Staphylococcus aureus ruvA Holliday junction branch migration complex subunit RuvA

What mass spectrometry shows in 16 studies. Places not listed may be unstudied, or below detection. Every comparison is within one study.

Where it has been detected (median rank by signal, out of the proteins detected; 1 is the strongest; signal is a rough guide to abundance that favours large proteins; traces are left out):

• cultured cells; #800 of 1500 (16 studies, middle half 620 to 830)

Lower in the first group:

• ciprofloxacin-resistant Staphylococcus aureus (strain NCTC 8325 background); A549 cell infection environment vs TSB medium: 1.6× (n=3)
• Staphylococcus aureus JE2 (MRSA) cultures grown on agar; growth in milk vs growth on BHI: 2× (n=5)